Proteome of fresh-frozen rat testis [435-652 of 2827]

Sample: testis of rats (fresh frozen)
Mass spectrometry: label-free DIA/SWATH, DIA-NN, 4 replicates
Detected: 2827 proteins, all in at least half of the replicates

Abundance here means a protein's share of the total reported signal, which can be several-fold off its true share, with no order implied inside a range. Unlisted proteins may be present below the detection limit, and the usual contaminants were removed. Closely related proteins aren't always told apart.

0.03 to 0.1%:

| gene | name |
| --- | --- |
| Abat | 4-aminobutyrate aminotransferase, mitochondrial |
| Acat1 | Acetyl-CoA acetyltransferase, mitochondrial |
| Actl7b | Actin-like protein 7B |
| Akr7a2 | Aflatoxin B1 aldehyde reductase member 2 |
| Ap1b1/Ap2b1 | AP-1 complex subunit beta-1 |
| Bcat2 | Branched-chain-amino-acid aminotransferase, mitochondrial |
| Ca2 | Carbonic anhydrase 2 |
| Cacybp | Calcyclin-binding protein |
| Ddost | Dolichyl-diphosphooligosaccharide--protein glycosyltransferase 48 kDa subunit |
| Elob | Elongin-B |
| Fgb | Fibrinogen beta chain |
| Fgg | Fibrinogen gamma chain |
| Fxr1 | RNA-binding protein FXR1 |
| Gk | Glycerol kinase |
| Hal | Histidine ammonia-lyase |
| Hsd17b10 | 3-hydroxyacyl-CoA dehydrogenase type-2 |
| Impa1 | Inositol monophosphatase 1 |
| Lum | Lumican |
| Otub1 | Ubiquitin thioesterase OTUB1 |
| Pafah1b1 | Platelet-activating factor acetylhydrolase IB subunit alpha |
| Ppp1cc | Serine/threonine-protein phosphatase PP1-gamma catalytic subunit |
| Ppp1r7 | Protein phosphatase 1 regulatory subunit 7 |
| Prdx3 | Thioredoxin-dependent peroxide reductase, mitochondrial |
| Prkaca/Prkacb | cAMP-dependent protein kinase catalytic subunit alpha |
| Prkar1a | cAMP-dependent protein kinase type I-alpha regulatory subunit |
| Prkar2a | cAMP-dependent protein kinase type II-alpha regulatory subunit |
| Psmb4 | Proteasome subunit beta type-4 |
| Rab2a | Ras-related protein Rab-2A |
| Ropn1 | Ropporin-1 |
| Rpl11 | Large ribosomal subunit protein uL5 |
| Rpl3 | Large ribosomal subunit protein uL3 |
| Rpl35a | Large ribosomal subunit protein eL33 |
| Rpn1 | Dolichyl-diphosphooligosaccharide--protein glycosyltransferase subunit 1 |
| Rpn2 | Dolichyl-diphosphooligosaccharide--protein glycosyltransferase subunit 2 |
| Rps27l/Rps27 | Small ribosomal subunit protein eS27-like |
| Spaca9 | Sperm acrosome-associated protein 9 |
| Spata6 | Spermatogenesis-associated protein 6 |
| Ywhah | 14-3-3 protein eta |

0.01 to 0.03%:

| gene | name |
| --- | --- |
| Aars2 | Alanine--tRNA ligase, mitochondrial |
| Abcb9 | ABC-type oligopeptide transporter ABCB9 |
| Acaa1b/Acaa1a | 3-ketoacyl-CoA thiolase B, peroxisomal |
| Acsbg2 | Long-chain-fatty-acid--CoA ligase ACSBG2 |
| Actr1a | Alpha-centractin |
| Actr3 | Actin-related protein 3 |
| Adh5 | Alcohol dehydrogenase class-3 |
| Akr1b7 | Aldo-keto reductase family 1 member B7 |
| Aldh7a1 | Alpha-aminoadipic semialdehyde dehydrogenase |
| Anp32a | Acidic leucine-rich nuclear phosphoprotein 32 family member A |
| Anp32b | Acidic leucine-rich nuclear phosphoprotein 32 family member B |
| Anxa2 | Annexin A2 |
| Apoa4 | Apolipoprotein A-IV |
| Aprt | Adenine phosphoribosyltransferase |
| Arhgef6 | Rho guanine nucleotide exchange factor 6 |
| Armt1 | Damage-control phosphatase ARMT1 |
| Asns | Asparagine synthetase [glutamine-hydrolyzing] |
| Atp1a1 | Sodium/potassium-transporting ATPase subunit alpha-1 |
| Atp5f1e | ATP synthase F(1) complex subunit epsilon, mitochondrial |
| Bsg | Basigin |
| Ca1 | Carbonic anhydrase 1 |
| Capza1 | F-actin-capping protein subunit alpha-1 |
| Cat | Catalase |
| Cbs | Cystathionine beta-synthase |
| Cdc42 | Cell division control protein 42 homolog |
| Cdk5rap3 | CDK5 regulatory subunit-associated protein 3 |
| Ces1c | Carboxylesterase 1C |
| Cnbp | CCHC-type zinc finger nucleic acid binding protein |
| Cops4 | COP9 signalosome complex subunit 4 |
| Cp | Ceruloplasmin |
| Crip1 | Cysteine-rich protein 1 |
| Csrp1 | Cysteine and glycine-rich protein 1 |
| Cstb | Cystatin-B |
| Ctsd | Cathepsin D |
| Cttn | Src substrate cortactin |
| Cyp17a1 | Steroid 17-alpha-hydroxylase/17,20 lyase |
| Dctn2 | Dynactin subunit 2 |
| Ddah1 | N(G),N(G)-dimethylarginine dimethylaminohydrolase 1 |
| Ddb1 | DNA damage-binding protein 1 |
| Ddx1 | ATP-dependent RNA helicase DDX1 |
| Ddx39b | Spliceosome RNA helicase Ddx39b |
| Decr1 | 2,4-dienoyl-CoA reductase [(3E)-enoyl-CoA-producing], mitochondrial |
| Dnaja2 | DnaJ homolog subfamily A member 2 |
| Dnajb11 | DnaJ homolog subfamily B member 11 |
| Dnph1 | 5-hydroxymethyl-dUMP N-hydrolase |
| Dpep1 | Dipeptidase 1 |
| Dpep3 | Dipeptidase 3 |
| Dpysl2 | Dihydropyrimidinase-related protein 2 |
| Dr1 | Protein Dr1 |
| Drap1 | Dr1-associated corepressor |
| Dync1i2 | Cytoplasmic dynein 1 intermediate chain 2 |
| Dynll2 | Dynein light chain 2, cytoplasmic |
| Eci1 | Enoyl-CoA delta isomerase 1, mitochondrial |
| Eif2s1 | Eukaryotic translation initiation factor 2 subunit 1 |
| Eif2s3y/Eif2s3 | Eukaryotic translation initiation factor 2 subunit 3, Y-linked |
| Eif4a3 | Eukaryotic initiation factor 4A-III |
| Eif4e | Eukaryotic translation initiation factor 4E |
| Eif4h | Eukaryotic translation initiation factor 4H |
| Elavl1 | ELAV-like protein 1 |
| Eml5 | Echinoderm microtubule-associated protein-like 5 |
| Erlin2 | Erlin-2 |
| Espn | Espin |
| Etfa | Electron transfer flavoprotein subunit alpha, mitochondrial |
| Etfb | Electron transfer flavoprotein subunit beta |
| Fasn | Fatty acid synthase |
| Fh | Fumarate hydratase, mitochondrial |
| Fkbp4 | Peptidyl-prolyl cis-trans isomerase FKBP4 |
| Ftl1/Ripor2 | Ferritin light chain 1 |
| Gda | Guanine deaminase |
| Git1 | ARF GTPase-activating protein GIT1 |
| Glod4 | Glyoxalase domain-containing protein 4 |
| Gnai2 | Guanine nucleotide-binding protein G(i) subunit alpha-2 |
| Got1 | Aspartate aminotransferase, cytoplasmic |
| Got2 | Aspartate aminotransferase, mitochondrial |
| Gsta6 | Glutathione S-transferase A6 |
| Gsto1 | Glutathione S-transferase omega-1 |
| Hdgf | Hepatoma-derived growth factor |
| Hnrnpa1 | Heterogeneous nuclear ribonucleoprotein A1 |
| Hnrnph2 | Heterogeneous nuclear ribonucleoprotein H2 |
| Hrg | Histidine-rich glycoprotein |
| Iah1 | Isoamyl acetate-hydrolyzing esterase 1 homolog |
| Idh2 | Isocitrate dehydrogenase [NADP], mitochondrial |
| Idh3a | Isocitrate dehydrogenase [NAD] subunit alpha, mitochondrial |
| Jpt1 | Jupiter microtubule associated homolog 1 |
| Kars1 | Lysine--tRNA ligase |
| Kcna1 | Potassium voltage-gated channel subfamily A member 1 |
| Khdrbs1 | KH domain-containing, RNA-binding, signal transduction-associated protein 1 |
| Khsrp | Far upstream element-binding protein 2 |
| Kif21b | Kinesin-like protein KIF21B |
| Lamp1 | Lysosome-associated membrane glycoprotein 1 |
| Lmna | Prelamin-A/C |
| Lrrc59 | Leucine-rich repeat-containing protein 59 |
| Lztfl1 | Leucine zipper transcription factor-like protein 1 |
| Macroh2a1 | Core histone macro-H2A.1 |
| Manf | Mesencephalic astrocyte-derived neurotrophic factor |
| Map1 | T-kininogen 1 |
| Mapk3 | Mitogen-activated protein kinase 3 |
| Mapre1 | Microtubule-associated protein RP/EB family member 1 |
| Mapre3 | Microtubule-associated protein RP/EB family member 3 |
| Mea1 | Male-enhanced antigen 1 |
| Mesd | LRP chaperone MESD |
| Mpi | Mannose-6-phosphate isomerase |
| Msn | Moesin |
| Mtpn | Myotrophin |
| Myh6/Myh7 | Myosin-6 |
| Myh7 | Myosin-7 |
| Myh9 | Myosin-9 |
| Nap1l1 | Nucleosome assembly protein 1-like 1 |
| Ndufs1 | NADH-ubiquinone oxidoreductase 75 kDa subunit, mitochondrial |
| Ogdh | 2-oxoglutarate dehydrogenase complex component E1 |
| P56571 | ES1 protein homolog, mitochondrial |
| Pacc1 | Proton-activated chloride channel |
| Pcmt1 | Protein-L-isoaspartate(D-aspartate) O-methyltransferase |
| Pdcd6ip | Programmed cell death 6-interacting protein |
| Pea15 | Astrocytic phosphoprotein PEA-15 |
| Pgd | 6-phosphogluconate dehydrogenase, decarboxylating |
| Pgls | 6-phosphogluconolactonase |
| Pgrmc1 | Membrane-associated progesterone receptor component 1 |
| Plg | Plasminogen |
| Ppme1 | Protein phosphatase methylesterase 1 |
| Ppp1ca/Ppp1cb/Ppp1cc | Serine/threonine-protein phosphatase PP1-alpha catalytic subunit |
| Ppp2cb/Ppp2ca | Serine/threonine-protein phosphatase 2A catalytic subunit beta isoform |
| Ppp2r1b | Serine/threonine-protein phosphatase 2A 65 kDa regulatory subunit A beta isoform |
| Prm3 | Protamine-3 |
| Prpf19 | Pre-mRNA-processing factor 19 |
| Psma3 | Proteasome subunit alpha type-3 |
| Psma7 | Proteasome subunit alpha type-7 |
| Psmb2 | Proteasome subunit beta type-2 |
| Psmb5 | Proteasome subunit beta type-5 |
| Psmb7 | Proteasome subunit beta type-7 |
| Psmc1 | 26S proteasome regulatory subunit 4 |
| Psmc2 | 26S proteasome regulatory subunit 7 |
| Psmc4 | 26S proteasome regulatory subunit 6B |
| Psmc5 | 26S proteasome regulatory subunit 8 |
| Pspc1 | Paraspeckle component 1 |
| Ptbp1 | Polypyrimidine tract-binding protein 1 |
| Ptbp2 | Polypyrimidine tract-binding protein 2 |
| Rab5a | Ras-related protein Rab-5A |
| Rab6a | Ras-related protein Rab-6A |
| Rab7a | Ras-related protein Rab-7a |
| Rad23b | UV excision repair protein RAD23 homolog B |
| Rap1b | Ras-related protein Rap-1b |
| Rbbp7 | Histone-binding protein RBBP7 |
| Rbp1 | Retinol-binding protein 1 |
| Rnh1 | Ribonuclease inhibitor |
| Rpl13a | Large ribosomal subunit protein uL13 |
| Rpl18a | Large ribosomal subunit protein eL20 |
| Rpl21 | Large ribosomal subunit protein eL21 |
| Rpl32 | Large ribosomal subunit protein eL32 |
| Rpl36 | Large ribosomal subunit protein eL36 |
| Rps10 | Small ribosomal subunit protein eS10 |
| Rps23 | Small ribosomal subunit protein uS12 |
| Rtcb | RNA-splicing ligase RtcB homolog |
| Sarnp | SAP domain-containing ribonucleoprotein |
| Sdha | Succinate dehydrogenase [ubiquinone] flavoprotein subunit, mitochondrial |
| Sdhb | Succinate dehydrogenase [ubiquinone] iron-sulfur subunit, mitochondrial |
| Sec22b | Vesicle-trafficking protein SEC22b |
| Selenbp1 | Methanethiol oxidase |
| Sh3gl3 | Endophilin-A3 |
| Sh3glb1 | Endophilin-B1 |
| Sncb | Beta-synuclein |
| Snrpb/Snrpn | Small nuclear ribonucleoprotein-associated protein B |
| Spink2 | Serine protease inhibitor Kazal-type 2 |
| Sptan1 | Spectrin alpha chain, non-erythrocytic 1 |
| Srsf5 | Serine/arginine-rich splicing factor 5 |
| Sugt1 | Protein SGT1 homolog |
| Taldo1 | Transaldolase |
| Timm13 | Mitochondrial import inner membrane translocase subunit Tim13 |
| Tmsb4x | Thymosin beta-4 |
| Tomm34 | Mitochondrial import receptor subunit TOM34 |
| Tpp1 | Tripeptidyl-peptidase 1 |
| Tpt1 | Translationally-controlled tumor protein |
| Tsnax | Translin-associated protein X |
| Txnl1 | Thioredoxin-like protein 1 |
| Uchl3 | Ubiquitin carboxyl-terminal hydrolase isozyme L3 |
| Uqcrq | Cytochrome b-c1 complex subunit 8 |
| Usp7 | Ubiquitin carboxyl-terminal hydrolase 7 |
| Vars1 | Valine--tRNA ligase |
| Vat1 | Synaptic vesicle membrane protein VAT-1 homolog |
| Ybx1 | Y-box-binding protein 1 |